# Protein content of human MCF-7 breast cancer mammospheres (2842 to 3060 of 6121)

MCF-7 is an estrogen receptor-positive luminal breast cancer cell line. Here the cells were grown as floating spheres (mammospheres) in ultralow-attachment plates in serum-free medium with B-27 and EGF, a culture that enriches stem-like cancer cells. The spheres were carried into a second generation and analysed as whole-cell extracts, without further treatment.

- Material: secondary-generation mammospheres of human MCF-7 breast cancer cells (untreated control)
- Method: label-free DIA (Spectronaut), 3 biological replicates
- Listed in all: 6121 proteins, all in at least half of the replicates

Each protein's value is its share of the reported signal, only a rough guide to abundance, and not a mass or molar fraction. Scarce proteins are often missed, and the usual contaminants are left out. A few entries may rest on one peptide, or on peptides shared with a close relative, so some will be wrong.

| gene | accession | abundance (ppm) |
| --- | --- | --- |
| RGL2 | O15211 | 36 |
| RHOA | P61586 | 36 |
| AGR3 | Q8TD06 | 36 |
| NDUFAF3 | Q9BU61 | 36 |
| VPS11 | Q9H270 | 36 |
| GTF2E1 | P29083 | 36 |
| SEC14L2 | O76054 | 36 |
| LRRC1 | Q9BTT6 | 36 |
| BICD2 | Q8TD16 | 36 |
| CCNDBP1 | O95273 | 35 |
| RAB12 | Q6IQ22 | 35 |
| NELFE | P18615 | 35 |
| ZMAT2 | Q96NC0 | 35 |
| PYGO2 | Q9BRQ0 | 35 |
| NFATC2IP | Q8NCF5 | 35 |
| UTP14A | Q9BVJ6 | 35 |
| FCSK | Q8N0W3 | 35 |
| RANBP6 | O60518 | 35 |
| RAB29 | O14966 | 35 |
| ANAPC2 | Q9UJX6 | 35 |
| TAOK3 | Q9H2K8 | 35 |
| INTS13 | Q9NVM9 | 35 |
| NUDT9 | Q9BW91 | 35 |
| PI4K2A | Q9BTU6 | 35 |
| RCC1L | Q96I51 | 35 |
| KNTC1 | P50748 | 35 |
| BUD13 | Q9BRD0 | 35 |
| CAAP1 | Q9H8G2 | 35 |
| MT-CO3 | P00414 | 35 |
| PRPF40B | Q6NWY9 | 35 |
| TSNAX | Q99598 | 35 |
| POLD3 | Q15054 | 35 |
| PLPP2 | O43688 | 35 |
| MINDY3 | Q9H8M7 | 35 |
| SYMPK | Q92797 | 35 |
| PRP4K | Q13523 | 35 |
| C9orf78 | Q9NZ63 | 35 |
| ANAPC4 | Q9UJX5 | 35 |
| TMEM128 | Q5BJH2 | 35 |
| HMGA1 | P17096 | 35 |
| RPS6KA3 | P51812 | 35 |
| ORC2 | Q13416 | 35 |
| HYPK | Q9NX55 | 35 |
| SMAD4 | Q13485 | 35 |
| ECHDC1 | Q9NTX5 | 35 |
| SLC25A15 | Q9Y619 | 35 |
| BRF1 | Q92994 | 35 |
| ADCY6 | O43306 | 35 |
| UBE2J1 | Q9Y385 | 35 |
| DOCK6 | Q96HP0 | 35 |
| DAAM1 | Q9Y4D1 | 35 |
| POLR2C | P19387 | 35 |
| ALG12 | Q9BV10 | 35 |
| TPRG1L | Q5T0D9 | 35 |
| PGAM4 | Q8N0Y7 | 35 |
| C8orf33 | Q9H7E9 | 35 |
| POGLUT1 | Q8NBL1 | 35 |
| L2HGDH | Q9H9P8 | 35 |
| TAF12 | Q16514 | 35 |
| PACSIN2 | Q9UNF0 | 35 |
| KLC4 | Q9NSK0 | 35 |
| NT5C2 | P49902 | 35 |
| PACS2 | Q86VP3 | 34 |
| RDH13 | Q8NBN7 | 34 |
| HSP90AA5P | Q58FG0 | 34 |
| VPS72 | Q15906 | 34 |
| ZHX3 | Q9H4I2 | 34 |
| ABCC5 | O15440 | 34 |
| SLC12A7 | Q9Y666 | 34 |
| KLHL22 | Q53GT1 | 34 |
| MAP2K4 | P45985 | 34 |
| ARL6IP6 | Q8N6S5 | 34 |
| SLC26A4 | O43511 | 34 |
| SLC22A8 | Q8TCC7 | 34 |
| ISCA2 | Q86U28 | 34 |
| BOD1 | Q96IK1 | 34 |
| SDHB | P21912 | 34 |
| RHPN2 | Q8IUC4 | 34 |
| XRN1 | Q8IZH2 | 34 |
| OGFR | Q9NZT2 | 34 |
| MMTAG2 | Q9BU76 | 34 |
| RAVER1 | A0A087WZ13 | 34 |
| GTF2H5 | Q6ZYL4 | 34 |
| CNNM3 | Q8NE01 | 34 |
| NMRAL1 | Q9HBL8 | 34 |
| PEX5 | P50542 | 34 |
| WAPL | Q7Z5K2 | 34 |
| STK10 | O94804 | 34 |
| BAD | Q92934 | 34 |
| FAM89B | Q8N5H3 | 34 |
| SMARCB1 | Q12824 | 34 |
| AGPAT2 | O15120 | 34 |
| PRPF39 | Q86UA1 | 34 |
| PRKAB1 | Q9Y478 | 34 |
| CRBN | Q96SW2 | 34 |
| EML4 | Q9HC35 | 34 |
| BORCS6 | Q96GS4 | 34 |
| GTF2E2 | P29084 | 34 |
| LCLAT1 | Q6UWP7 | 34 |
| RAB19 | A4D1S5 | 34 |
| VPS50 | Q96JG6 | 34 |
| PALM3 | A0A590UJ36 | 34 |
| PCMTD1 | Q96MG8 | 34 |
| SCAF8 | Q9UPN6 | 34 |
| ARAP1 | Q96P48 | 34 |
| MCOLN3 | Q8TDD5 | 34 |
| SMG9 | Q9H0W8 | 34 |
| PCIF1 | Q9H4Z3 | 34 |
| TMEM30B | Q3MIR4 | 34 |
| ACSL4 | O60488 | 34 |
| ZNF592 | Q92610 | 33 |
| NUDT4B | A0A024RBG1 | 33 |
| DYNLT3 | P51808 | 33 |
| DAP | P51397 | 33 |
| SMARCC1 | Q92922 | 33 |
| PCLO | Q9Y6V0 | 33 |
| EEIG2 | Q5T8I3 | 33 |
| CPPED1 | Q9BRF8 | 33 |
| ADGRG1 | Q9Y653 | 33 |
| RBM39 | Q14498 | 33 |
| CCDC134 | Q9H6E4 | 33 |
| QTRT1 | Q9BXR0 | 33 |
| PACSIN1 | Q9BY11 | 33 |
| CDKN1A | P38936 | 33 |
| ANAPC7 | Q9UJX3 | 33 |
| DPYSL5 | Q9BPU6 | 33 |
| SLX9 | Q9NSI2 | 33 |
| RCE1 | Q9Y256 | 33 |
| CHMP7 | Q8WUX9 | 33 |
| AMDHD2 | Q9Y303 | 33 |
| SMARCC2 | Q8TAQ2 | 33 |
| AKAP10 | O43572 | 33 |
| GPALPP1 | Q8IXQ4 | 33 |
| CKS2 | P33552 | 33 |
| ATP6V0A2 | Q9Y487 | 33 |
| UNC13B | A0A1B0GUS7 | 33 |
| EDC3 | Q96F86 | 33 |
| WDR44 | Q5JSH3 | 33 |
| KDELR3 | O43731 | 33 |
| CARMIL1 | Q5VZK9 | 33 |
| ZNF385A | Q96PM9 | 33 |
| HSP90AB4P | Q58FF6 | 33 |
| BCL9L | Q86UU0 | 33 |
| TMEM254 | Q8TBM7 | 33 |
| BCL10 | O95999 | 33 |
| UCKL1 | Q9NWZ5 | 33 |
| ZZEF1 | O43149 | 33 |
| ELOA | Q14241 | 33 |
| PGK2 | P07205 | 33 |
| CHD6 | Q8TD26 | 33 |
| LARP4 | Q71RC2 | 33 |
| PPM1E | Q8WY54 | 33 |
| CHMP2B | Q9UQN3 | 33 |
| RBM34 | P42696 | 33 |
| NANP | Q8TBE9 | 33 |
| ATG2A | Q2TAZ0 | 33 |
| PARP9 | Q8IXQ6 | 33 |
| ADSS1 | Q8N142 | 33 |
| DNAJB7 | Q7Z6W7 | 33 |
| LRRC41 | Q15345 | 33 |
| TSC22D1 | Q15714 | 33 |
| CBX4 | O00257 | 33 |
| BLTP3A | Q6BDS2 | 33 |
| FHIT | P49789 | 33 |
| NPC1 | O15118 | 32 |
| ZFYVE16 | Q7Z3T8 | 32 |
| TAF7 | Q15545 | 32 |
| NFS1 | Q9Y697 | 32 |
| MIB1 | Q86YT6 | 32 |
| SESN3 | P58005 | 32 |
| MPZL1 | O95297 | 32 |
| OSBPL11 | Q9BXB4 | 32 |
| ZFYVE21 | Q9BQ24 | 32 |
| SUGP2 | Q8IX01 | 32 |
| NT5C3B | Q969T7 | 32 |
| RIPK2 | O43353 | 32 |
| LAMA4 | Q16363 | 32 |
| DCTN6 | O00399 | 32 |
| DECR2 | Q9NUI1 | 32 |
| TMA7 | Q9Y2S6 | 32 |
| RAB4A | P20338 | 32 |
| STARD7 | Q9NQZ5 | 32 |
| RRP15 | Q9Y3B9 | 32 |
| ZBTB1 | Q9Y2K1 | 32 |
| TMEM230 | Q96A57 | 32 |
| MPC2 | O95563 | 32 |
| STK39 | Q9UEW8 | 32 |
| STRN3 | Q13033 | 32 |
| ZNF148 | Q9UQR1 | 32 |
| SPOUT1 | Q5T280 | 32 |
| WNK1 | Q9H4A3 | 32 |
| MTHFD1L | Q6UB35 | 32 |
| MICU2 | Q8IYU8 | 32 |
| VARS2 | A0A0A0MTG1 | 32 |
| SAT2 | Q96F10 | 32 |
| SIAE | Q9HAT2 | 32 |
| SELENOH | Q8IZQ5 | 32 |
| MED27 | Q6P2C8 | 32 |
| CARD19 | Q96LW7 | 32 |
| SLC35A3 | A0A1W2PNF0 | 32 |
| XPO7 | Q9UIA9 | 32 |
| USP11 | P51784 | 32 |
| ZNF446 | Q9NWS9 | 32 |
| MED14 | O60244 | 32 |
| MSX2 | P35548 | 31 |
| PPP4R1 | Q8TF05 | 31 |
| ZC3H13 | Q5T200 | 31 |
| PVR | P15151 | 31 |
| KIFC3 | Q9BVG8 | 31 |
| PALS1 | Q8N3R9 | 31 |
| MAZ | I3L0M3 | 31 |
| TAF15 | Q92804 | 31 |
| FAR1 | Q8WVX9 | 31 |
| UHRF1 | Q96T88 | 31 |
| RUNDC1 | Q96C34 | 31 |
| RHBDD2 | Q6NTF9 | 31 |
| WDR4 | P57081 | 31 |
| CCDC97 | Q96F63 | 31 |
| ZNRF2 | Q8NHG8 | 31 |